Title: DLK2, Protein delta homolog 2, Homo sapiens

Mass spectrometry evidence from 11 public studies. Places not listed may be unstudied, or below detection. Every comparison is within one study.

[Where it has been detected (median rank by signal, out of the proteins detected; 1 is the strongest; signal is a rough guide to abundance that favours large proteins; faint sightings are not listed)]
urine  rank 540 of 1500 (5 studies, 380 to 1100)
amniotic fluid  rank 780 of 1800 (1 study)
cerebrospinal fluid  rank 770 of 1300 (3 studies, 530 to 810)
COR-L24 cells  rank 5600 of 8500 (1 study)

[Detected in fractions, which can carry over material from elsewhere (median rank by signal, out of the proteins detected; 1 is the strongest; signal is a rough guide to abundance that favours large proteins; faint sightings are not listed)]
SW480 cells, culture medium  rank 1500 of 5100 (1 study)